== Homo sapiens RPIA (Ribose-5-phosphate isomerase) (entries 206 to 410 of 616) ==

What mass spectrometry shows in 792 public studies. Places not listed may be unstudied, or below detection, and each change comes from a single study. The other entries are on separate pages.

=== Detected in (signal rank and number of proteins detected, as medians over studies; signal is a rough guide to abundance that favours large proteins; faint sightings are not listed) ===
- OPM-2 cells; #2800 of 8100 (1 study)
- renal proximal tubular epithelial cells (Homo sapiens with BK polyomavirus); #2700 of 7500 (1 study)
- colon; #2100 of 4400 (5 studies, 1500 to 2900)
- A2780 cells; #2700 of 7300 (3 studies, 1900 to 2800)
- OE33 cells; #2300 of 5500 (1 study)
- HFFF-TERT fibroblasts (Homo sapiens with human cytomegalovirus); #2700 of 7300 (1 study)
- mature monocyte-derived dendritic cells; #2000 of 3800 (1 study)
- AC16 cells; #2600 of 6500 (2 studies, 1900 to 3200)
- Flp-In T-REx 293 cells; #2900 of 8300 (1 study)
- PL-21 cells; #2400 of 5700 (1 study)
- CD34+ bone marrow cells; #2100 of 4100 (1 study)
- left atrium; #2300 of 5300 (1 study)
- RS4;11 cells; #2400 of 5800 (1 study)
- H1299 cells; #2700 of 7300 (3 studies, 2300 to 4600)
- LS180 cells; #3400 of 11000 (1 study)
- placental villi; #1800 of 3200 (1 study)
- NCI-H2030 cells; #2400 of 5600 (2 studies, 1600 to 3300)
- jejunal enteroids; #2600 of 6700 (1 study)
- low-grade serous ovarian carcinoma cell lines; #2400 of 5500 (1 study)
- MM.1S cells; #2500 of 5900 (5 studies, 1900 to 3200)
- LNCaP AI cells; #2700 of 6700 (1 study)
- UT-7 cells; #2500 of 5900 (1 study)
- MDA-MB-231-LM2 cells; #2400 of 5600 (1 study)
- EA.hy926 cells; #2900 of 7900 (2 studies, 2700 to 3100)
- skin tumor; #2600 of 6500 (1 study)
- H460 cells; #2600 of 6500 (1 study)
- PC-3 cells; #2700 of 6600 (6 studies, 1800 to 3300)
- renal proximal tubular epithelial cells; #2800 of 7500 (1 study)
- coronary artery endothelial cells; #2300 of 4700 (3 studies, 1700 to 2600)
- MCF10A cells; #2800 of 7300 (4 studies, 2500 to 4000)
- A1847 cells; #2200 of 4400 (1 study)
- AML cells; #2500 of 5800 (4 studies, 1400 to 3600)
- OV81.2 cells; #2800 of 7200 (1 study)
- AsPC-1 cells; #2400 of 5300 (2 studies, 1900 to 3000)
- HEK293 cells; #2800 of 7000 (33 studies, middle half 2100 to 3500)
- CD8+ T cell clones; #1800 of 2800 (1 study)
- NCI-H660 cells; #3300 of 9500 (1 study)
- A431/CCKBR cells; #2000 of 3500 (1 study)
- SUM159PT cells; #2500 of 5600 (4 studies, 810 to 3400)
- colon organoids; #1900 of 3300 (3 studies, 990 to 2000)
- 1321N1 cells; #3500 of 11000 (1 study)
- HEK293A cells; #2200 of 4400 (1 study)
- RD cells (Homo sapiens with Enterovirus A71); #1700 of 2600 (1 study)
- skin organoid epidermis; #2800 of 7100 (1 study)
- soleus muscle; #2300 of 4700 (2 studies, 1300 to 3400)
- occipital artery; #2200 of 4200 (1 study)
- Calu-3 cells; #2900 of 7400 (2 studies, 2000 to 3900)
- jejunal enterocytes; #2700 of 6200 (1 study)
- cardiac organoids; #2400 of 5100 (2 studies, 2200 to 2700)
- HPAF-II cells; #2000 of 3400 (2 studies, 1100 to 2900)
- A375 cells; #2700 of 6100 (11 studies, middle half 2200 to 3400)
- A375R cells; #2600 of 5600 (1 study)
- DLD-1 cells; #2600 of 5600 (6 studies, 1700 to 4600)
- Capan-2 cells; #2100 of 3600 (2 studies, 1500 to 2600)
- medulloblastoma; #3000 of 7700 (2 studies, 2900 to 3200)
- HD-MB03 cells; #2300 of 4300 (2 studies, 2200 to 2400)
- esophagus; #2700 of 5800 (3 studies, 2300 to 3400)
- VL-17A cells; #2700 of 6100 (1 study)
- monocytes; #1900 of 2800 (1 study)
- HepAD38 cells; #2300 of 4400 (1 study)
- A549 cells (Homo sapiens with Influenza A virus); #3300 of 8600 (3 studies, 2200 to 3800)
- carotid atherosclerotic plaque; #2400 of 4400 (1 study)
- myocardium; #1900 of 2800 (1 study)
- ovarian tumor; #3000 of 7300 (3 studies, 2200 to 4100)
- HEL cells; #2600 of 5500 (1 study)
- induced pluripotent stem cells; #3100 of 7800 (11 studies, middle half 2400 to 4000)
- exocrine pancreas parenchyma; #2700 of 5900 (1 study)
- monocytes (Homo sapiens with Zika virus); #1900 of 2800 (1 study)
- 293T cells; #2600 of 5400 (2 studies, 2000 to 3200)
- MIA PaCa-2 cells; #2700 of 5700 (8 studies, middle half 2500 to 2800)
- medulloblastoma tumor; #3300 of 8300 (1 study)
- thoracic aorta; #3000 of 6800 (1 study)
- 293T cells (Homo sapiens with Severe acute respiratory syndrome coronavirus 2); #3100 of 7600 (1 study)
- lung tumor; #2700 of 5700 (4 studies, 2400 to 3500)
- cardiac endothelial cells; #3300 of 8400 (1 study)
- mature monocyte-derived dendritic cells (Homo sapiens with human herpesvirus 2); #2200 of 3800 (1 study)
- Caco-2 cells (Homo sapiens with Severe acute respiratory syndrome coronavirus 2); #2600 of 5100 (4 studies, 1500 to 3500)
- HEK293T cells; #2700 of 5700 (34 studies, middle half 2300 to 3200)
- left ventricle; #2600 of 5000 (5 studies, 1700 to 4200)
- MCF7-TR cells; #2000 of 3100 (1 study)
- SK-BR-3 cells; #2700 of 5600 (1 study)
- monocyte-derived mature dendritic cells; #2300 of 3900 (1 study)
- endothelial cells; #2400 of 4300 (1 study)
- CD4+ CAR-T cells; #2600 of 5100 (1 study)
- MM6 cells; #2800 of 5900 (1 study)
- right atrium; #2700 of 5200 (2 studies, 2400 to 3000)
- HPAC cells; #2900 of 6100 (1 study)
- olfactory neuroepithelial cells; #2000 of 2900 (1 study)
- NB1 cells; #3400 of 8300 (2 studies, 2900 to 3900)
- blood outgrowth endothelial cells; #3400 of 8300 (1 study)
- HMC3 cells; #3400 of 8200 (1 study)
- temporal artery; #2400 of 4200 (1 study)
- WPMY-1 cells; #2100 of 3100 (1 study)
- SW1990 cells; #3100 of 7000 (1 study)
- brain endothelial cells; #3500 of 8500 (1 study)
- monocyte-derived macrophages; #2900 of 5800 (4 studies, 2400 to 3900)
- brain; #3000 of 6300 (1 study)
- A549 cells (Homo sapiens with Human adenovirus C serotype 5); #2800 of 5600 (1 study)
- SW480 and SW620 cells; #2300 of 3700 (1 study)
- iPSC-derived cardiomyocyte differentiation culture; #2500 of 4400 (1 study)
- OCI-AML2 cells; #2800 of 5200 (2 studies, 2000 to 3600)
- C3A cells; #2300 of 3400 (1 study)
- OCI-AML5 cells; #2900 of 5900 (1 study)
- peripheral blood mononuclear cells; #3000 of 5900 (5 studies, 1100 to 4100)
- iPSC-derived dopaminergic neurons; #3600 of 8800 (1 study)
- giant cell tumor of bone cells; #3300 of 7000 (1 study)
- OECM-1 cells; #3200 of 6700 (1 study)
- RC-K8 cells; #3400 of 7800 (1 study)
- A549 cells (Homo sapiens with Severe acute respiratory syndrome coronavirus 2); #2600 of 4500 (1 study)
- ABC-1 cells; #2200 of 3300 (1 study)
- ES-2 cells; #2700 of 4800 (1 study)
- lentoid bodies; #3600 of 8700 (1 study)
- A549 cells; #3300 of 7300 (16 studies, middle half 2900 to 3800)
- intermediate monocytes; #2500 of 4100 (1 study)
- olfactory mucosa; #2300 of 3300 (1 study)
- monocyte-derived mature dendritic cells (Homo sapiens with Human alphaherpesvirus 2); #2500 of 3900 (1 study)
- CHME3 cells; #2400 of 3800 (1 study)
- T47D cells; #3000 of 5600 (1 study)
- HFF-1 cells; #3200 of 6500 (2 studies, 610 to 5800)
- SU.86.86 cells; #3500 of 7900 (1 study)
- HaCaT cells; #3500 of 7700 (2 studies, 3300 to 3700)
- LM2 cells; #3400 of 7400 (1 study)
- kidney endothelial cells; #3700 of 8500 (1 study)
- 22Rv1 cells; #3200 of 6300 (4 studies, 2100 to 5000)
- DU145 cells; #3100 of 6000 (1 study)
- 143B cells; #2700 of 4500 (1 study)
- A549-ACE2 cells (Homo sapiens with Severe acute respiratory syndrome-related coronavirus); #3100 of 5700 (1 study)
- LS1034 cells; #3600 of 7900 (1 study)
- GP2d cells; #3200 of 6200 (1 study)
- ML-2 cells; #3100 of 5800 (1 study)
- colorectal adenoma; #2900 of 5200 (2 studies, 2900 to 3000)
- monocyte-derived mature dendritic cells (Homo sapiens with Human alphaherpesvirus 1); #2600 of 3900 (1 study)
- brain microvascular endothelial cells; #2900 of 4900 (5 studies, 2600 to 4000)
- white matter; #3400 of 6900 (1 study)
- A549-ACE2 cells (Homo sapiens with Severe acute respiratory syndrome coronavirus 2); #3100 of 5700 (3 studies, 3000 to 3500)
- Panc-1 cells; #3300 of 6600 (5 studies, 3100 to 5800)
- gastric cancer cell lines; #3600 of 7500 (1 study)
- neural progenitor cells; #3600 of 7500 (2 studies, 2900 to 4200)
- KYSE-270 cells; #3800 of 8300 (1 study)
- ERα-CALUX cells; #2800 of 4700 (1 study)
- blastocyst; #3200 of 5800 (1 study)
- bone marrow mesenchymal stem cells; #3500 of 7100 (1 study)
- cultured cancer cells; #3800 of 8300 (1 study)
- THP-1 cells (Homo sapiens with Semliki Forest virus); #2900 of 4900 (1 study)
- D283 Med cells; #4100 of 9600 (1 study)
- diffuse intrinsic pontine glioma cells; #2600 of 3800 (1 study)
- fibroblasts (Homo sapiens with human cytomegalovirus); #3400 of 6600 (1 study)
- iPSC-derived midbrain progenitor cells; #3400 of 6700 (1 study)
- JHOC-5 cells; #3500 of 6900 (2 studies, 3100 to 3900)
- SaOS-2 cells; #3500 of 7000 (1 study)
- mature monocyte-derived dendritic cells (Homo sapiens with human herpesvirus 1); #2600 of 3800 (1 study)
- lung endothelial cells; #3900 of 8500 (1 study)
- Huh7 cells (Homo sapiens with Severe acute respiratory syndrome coronavirus 2); #3700 of 7600 (1 study)
- MDA-MB-468 cells; #3500 of 6700 (3 studies, 2400 to 4000)
- LNCaP cells; #3400 of 6400 (4 studies, 2000 to 4200)
- HCCLM3 cells; #3200 of 5800 (1 study)
- SK-N-BE(2)-C cells; #2900 of 4700 (1 study)
- CD8+ CAR-T cells; #3400 of 6400 (1 study)
- cultured breast cell line; #3600 of 6900 (1 study)
- urothelial cells; #3700 of 7500 (1 study)
- SH-SY5Y cells; #3800 of 8000 (8 studies, middle half 3400 to 4400)
- aortic endothelial cells; #4000 of 8600 (1 study)
- RCC4 cells; #3400 of 6300 (1 study)
- AGS cells; #3500 of 6500 (2 studies, 3400 to 3500)
- EOL-1 cells; #3300 of 5900 (1 study)
- K029A cells; #3500 of 6600 (1 study)
- Mono-Mac-6 cells; #3400 of 6000 (1 study)
- T-REx-293 cells; #4100 of 8900 (1 study)
- dermal lymphatic endothelial cells; #3000 of 4600 (1 study)
- anterior lens capsule; #3200 of 5500 (1 study)
- colon mucosa; #2900 of 4600 (2 studies, 2700 to 3100)
- GSC456 glioblastoma stem cells; #3600 of 7000 (1 study)
- interventricular septum; #3200 of 5400 (1 study)
- cancer cell lines; #3600 of 6900 (2 studies, 3600 to 3700)
- Huh7 cells; #3700 of 7400 (7 studies, 1700 to 5200)
- breast tumor; #3300 of 5800 (2 studies, 3000 to 3700)
- pancreatic islets; #3600 of 6900 (1 study)
- WM239A cells; #3700 of 7200 (1 study)
- bladder cancer cell lines; #3100 of 4900 (1 study)
- urothelial cells (Homo sapiens with BK polyomavirus); #3800 of 7500 (1 study)
- SK-MEL-239 cells; #3000 of 4700 (1 study)
- BT-474 cells; #3400 of 6100 (3 studies, 2900 to 3500)
- organotypic epidermis; #3600 of 6700 (1 study)
- NCI-H1568 cells; #3700 of 7200 (1 study)
- liver endothelial cells; #4100 of 8400 (1 study)
- telencephalic organoids; #3400 of 5900 (1 study)
- mesangial cells; #3700 of 6800 (1 study)
- THP-1 macrophages; #3300 of 5500 (5 studies, 2800 to 4100)
- SNU-423 cells; #3600 of 6600 (1 study)
- A549-ACE2 cells; #3400 of 5700 (3 studies, 3300 to 3500)
- HUVEC; #3900 of 7500 (4 studies, 1200 to 4400)
- kidney cortex; #3600 of 6200 (1 study)
- Hep3B2.1-7 cells; #3700 of 6600 (1 study)
- kidney tubules; #3200 of 5000 (1 study)
- HK-2 cells (Homo sapiens with Severe acute respiratory syndrome coronavirus 2); #3000 of 4300 (1 study)
- H9 embryonic stem cells; #3100 of 4600 (1 study)
- embryonic stem cells; #3900 of 7200 (5 studies, 3100 to 5700)
- LX-2 cells; #3900 of 7300 (2 studies, 3800 to 4000)
- osteoblasts; #3900 of 7100 (1 study)
- CaOV3 cells; #3300 of 5000 (1 study)
- BE(2)-C cells; #3400 of 5400 (2 studies, 2100 to 4700)
- HT-1080 cells; #3300 of 5000 (5 studies, 1700 to 4900)
- OCI-AML3 cells; #3300 of 5100 (2 studies, 2600 to 4000)
- A549 cells (Homo sapiens with Influenza B virus); #3400 of 5300 (1 study)
- N/TERT keratinocytes; #3200 of 4700 (1 study)